Metabolites identified in soil used to grow uninoculated melon plants

Soil was sampled from the cultivation of melon plants that received no bacterial inoculum. It served as a control in a study where other plants were treated with Pseudomonas and Bacillus species. Compounds were named by matching fragment spectra to reference libraries.

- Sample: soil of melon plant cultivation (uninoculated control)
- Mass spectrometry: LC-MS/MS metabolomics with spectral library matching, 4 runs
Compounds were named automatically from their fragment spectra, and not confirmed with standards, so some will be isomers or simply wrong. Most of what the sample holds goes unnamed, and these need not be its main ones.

- Monactin: seen in 4 of 4 runs
- Dihydroactinidiolide: seen in 3 of 4 runs
- Dinactin: seen in 3 of 4 runs
- Propiconazole: seen in 2 of 4 runs
- Trinactin: seen in 2 of 4 runs

Monactin, dinactin and trinactin are macrotetrolide ionophores made by soil Streptomyces, so they point to the native microbial community. Propiconazole is a triazole fungicide and probably comes from agricultural treatment rather than from organisms.